== afap1l2 Actin filament-associated protein 1-like 2, Danio rerio ==

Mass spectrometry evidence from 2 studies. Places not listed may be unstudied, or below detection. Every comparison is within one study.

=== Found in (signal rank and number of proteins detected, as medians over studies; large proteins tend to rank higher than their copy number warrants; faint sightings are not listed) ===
larval trunk	rank 680 of 6800 (1 study)
PAC2 cells	rank 3900 of 6400 (1 study)

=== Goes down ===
zebrafish PAC2 embryonic cell line cultured cells; day 28 (late stationary phase) vs day 4 (early exponential phase): 2.2-fold (n=3)
zebrafish PAC2 embryonic cell line cultured cells; day 18 (early stationary phase) vs day 7 (mid-exponential phase): 2-fold (n=3)